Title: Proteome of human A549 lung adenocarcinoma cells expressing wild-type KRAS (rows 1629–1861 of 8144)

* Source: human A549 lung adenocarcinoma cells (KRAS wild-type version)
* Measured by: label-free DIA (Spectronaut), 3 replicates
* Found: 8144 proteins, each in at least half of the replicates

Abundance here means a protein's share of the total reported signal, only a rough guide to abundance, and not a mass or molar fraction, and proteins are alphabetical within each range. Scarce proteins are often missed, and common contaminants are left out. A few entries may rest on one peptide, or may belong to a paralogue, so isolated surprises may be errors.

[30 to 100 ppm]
* AAAS
* ABCC3
* ABCC6
* ABCD3
* ACAA1
* ACAD9
* ACOT13
* ACP2
* ADAM9
* ADAR
* ADISSP
* AIFM2
* AP1B1
* AP2S1
* ARFGAP1
* ARFIP1
* ARL3
* ARL8A
* ATP13A1
* B4GALT1
* BAIAP2L1
* BCL2L1
* BPNT2
* BTF3L4
* BYSL
* CARM1
* CBX3
* CCDC126
* CCDC47
* CD63
* CDC123
* CDIPT
* CFAP20
* CIAPIN1
* CMBL
* COASY
* COX11
* COX6B1
* CPD
* CSNK1A1
* CSTF2T
* DBNL
* DDX23
* DHCR7
* DHRS7
* DHX30
* DHX8
* DKC1
* DNAJA3
* DNAJB11
* DRG2
* DTYMK
* DUSP3
* DYNC1LI1
* EFL1
* EIF2B2
* ESYT2
* ETHE1
* EXOSC9
* FADS2
* FAM120A
* FAM98A
* FBXL18
* FECH
* FKBP9
* GAA
* GALNT14
* GGT1
* GHITM
* GNA11
* GNAI2
* GOLPH3
* GOLT1B
* GORASP2
* GRAMD1A
* GRSF1
* GTF2F1
* GTF3C5
* GYS1
* H1-0
* HP1BP3
* IDH3B
* ILVBL
* IST1
* JAGN1
* JPT2
* KDM3B
* KIF11
* L3HYPDH
* LAMC1
* LARP4B
* LBR
* LDAH
* LIPA
* LMNB1
* LPCAT3
* LRRC40
* LUC7L
* LUC7L2
* M6PR
* MCMBP
* MDN1
* MGST2
* MIB2
* MRPL11
* MRPL3
* MRPL41
* MRPL9
* MRPS23
* MRPS27
* MRPS34
* MRPS35
* MTHFS
* NAA25
* NCLN
* NDRG3
* NDUFA12
* NDUFS5
* NDUFS7
* NDUFS8
* NHLRC2
* NIF3L1
* NLE1
* NMD3
* NOMO2
* NOP56
* NRAS
* NTPCR
* NUMA1
* NUP107
* NUP160
* NUP62
* NUP88
* OAS3
* OGA
* OPA1
* OSBP
* PAF1
* PARN
* PBXIP1
* PDS5A
* PFDN2
* PGP
* PIN4
* PLOD3
* PMPCA
* PPP2R5C
* PPP2R5E
* PRORP
* PRPF6
* PSPC1
* PTBP3
* PTK2
* PTPN11
* PUS1
* RBBP9
* RBM14
* RBM4B
* RELA
* RER1
* RFC2
* RGPD5
* RHPN2
* RPS29
* RTN3
* RUFY1
* SCD
* SEC61A2
* SEPHS1
* SH3GL1
* SH3PXD2B
* SLC39A14
* SLC4A2
* SLK
* SMC2
* SMC3
* SNTB2
* SNX6
* SPECC1
* SQSTM1
* SRFBP1
* SRGAP1
* SRP19
* SRSF11
* SSRP1
* STAM
* STX7
* SUGT1
* SUPT16H
* SWAP70
* TACC1
* TFB2M
* THOC3
* THUMPD3
* TIMM23
* TKFC
* TMEM106B
* TMEM123
* TMEM167A
* TMX4
* TOP1MT
* TRAPPC4
* TRIM47
* TRNT1
* TSFM
* TST
* TXN
* TXNL1
* U2AF1
* U2SURP
* UBAP2
* UBE2D1
* UBE2D2
* UBE2R2
* UBFD1
* UBIAD1
* UBQLN1
* UCHL3
* VAPB
* VASP
* VKORC1L1
* VMA21
* VMP1
* VPS35L
* WASHC4
* WDR12
* WNK1
* YARS2
* YKT6
* YTHDC2
* ZC3H15
* ZFR
* ZNF207